Putative cytochrome c (PA14_07030) in Pseudomonas aeruginosa

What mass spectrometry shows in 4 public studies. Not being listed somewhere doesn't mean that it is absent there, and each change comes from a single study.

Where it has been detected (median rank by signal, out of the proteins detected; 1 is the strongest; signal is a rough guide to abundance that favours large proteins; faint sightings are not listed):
  cultured cells; #1600 of 2600 (3 studies, 1300 to 1700)

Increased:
  3 h vs 1 h of growth, in Pseudomonas aeruginosa PA14 liquid cultures: 1.6× (n=4)
  6 h vs 1 h of growth, in Pseudomonas aeruginosa PA14 liquid cultures: 1.6× (n=4)
  10 h vs 1 h of growth, in Pseudomonas aeruginosa PA14 liquid cultures: 1.6× (n=4)